# Homo sapiens SYT12 (Synaptotagmin-12)

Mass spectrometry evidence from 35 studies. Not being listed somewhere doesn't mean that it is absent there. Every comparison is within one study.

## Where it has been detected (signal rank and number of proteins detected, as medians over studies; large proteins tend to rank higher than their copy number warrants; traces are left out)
* temporal cortex [no. 880 of 4800 (2 studies, 710 to 1100)]
* cerebellum [no. 800 of 3700 (5 studies, 600 to 1300)]
* white matter [no. 1200 of 6900 (1 study)]
* prefrontal cortex [no. 1600 of 8500 (1 study)]
* entorhinal cortex [no. 1400 of 4800 (1 study)]
* Purkinje cells [no. 1200 of 3400 (1 study)]
* cerebral cortex [no. 1600 of 5500 (5 studies, 910 to 3900)]
* hippocampal graft (Homo sapiens with Mus musculus) [no. 1900 of 7600 (1 study)]
* CA1 region of hippocampus [no. 1600 of 5300 (1 study)]
* perirhinal cortex [no. 1600 of 4900 (1 study)]
* substantia nigra [no. 1700 of 5000 (2 studies, 1100 to 2400)]
* sensorimotor cortex [no. 1500 of 3200 (1 study)]
* frontal cortex [no. 2100 of 5100 (2 studies, 1000 to 3200)]
* middle temporal gyrus [no. 1700 of 3200 (1 study)]
* hippocampus [no. 2000 of 4700 (2 studies, 1600 to 2500)]
* motor cortex [no. 1700 of 3000 (1 study)]
* premotor cortex [no. 1900 of 3700 (1 study)]
* brain [no. 2100 of 4300 (4 studies, 1700 to 3000)]
* brainstem [no. 2400 of 4000 (1 study)]
* MCF7 cells [no. 4500 of 8100 (2 studies, 3400 to 5700)]

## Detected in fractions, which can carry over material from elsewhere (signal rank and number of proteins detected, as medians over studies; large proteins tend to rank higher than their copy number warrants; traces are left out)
* angular gyrus, sarkosyl-insoluble fraction [no. 600 of 7500 (1 study)]
* cerebral cortex, synaptoneurosomes [no. 770 of 5400 (1 study)]

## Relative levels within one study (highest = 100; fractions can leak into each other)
* HCC1187 cells 100, LCC2 cells 58, HCC1954 cells 52, BT-549 cells 50, down to MCF7 cells 20

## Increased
* cortical organoids (BrainPhys medium) vs undifferentiated iPSCs [10-week cortical organoids differentiated from human induced pluripotent stem cells vs human induced pluripotent stem cells (UCLiOO017-A-1 line)]: quantified only in BrainPhys organoid (n=3)
* co-culture with MDA-MB-231 cells (24 h, Transwell) vs culture alone [human MCF7 breast cancer cells]: 1.3-fold (n=3)

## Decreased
* c9+FTLD-TDP vs healthy control [brain tissue from human donors]: 2.8-fold (n=10)
* Alzheimer's disease (Braak 4-6) vs non-demented controls (Braak 0-3) [frontal cortex tissue homogenates from human donors]: 1.7-fold (n=30)
* long-term estrogen-deprived (LTED) cells in their own estrogen-free medium vs parental cells in normal medium [human MCF7 breast cancer cells]: quantified only in parental (n=3)
* long-term estrogen deprivation vs parental regular medium [human MCF7 breast cancer cells]: 4.8-fold (n=3)
* semantic dementia vs non-demented controls [laser-microdissected grey matter of temporal cortex from human post-mortem brain]: 1.7-fold (n=22)
* early-onset Alzheimer's disease vs age-matched cognitively unimpaired younger controls [post-mortem middle temporal lobe grey matter from human donors]: 2.2-fold (n=11)
* late-onset Alzheimer's disease vs age-matched cognitively unimpaired older controls [post-mortem middle temporal lobe grey matter from human donors]: 1.7-fold (n=31)